# A0A131XNF3, putative mitochondrial processing peptidase, Ixodes ricinus

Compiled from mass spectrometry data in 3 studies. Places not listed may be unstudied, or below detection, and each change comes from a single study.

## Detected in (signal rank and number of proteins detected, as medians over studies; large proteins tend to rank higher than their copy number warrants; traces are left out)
- midgut [no. 120 of 800 (3 studies, 68 to 130)]

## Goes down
- 4 days after detachment vs unfed — midgut of adult female Ixodes ricinus ticks — 4.8-fold (n=3)
- 6 days after detachment vs unfed — midgut of adult female Ixodes ricinus ticks — 4.6-fold (n=3)
- 11 days after detachment vs unfed — midgut of adult female Ixodes ricinus ticks — 2.8-fold (n=3)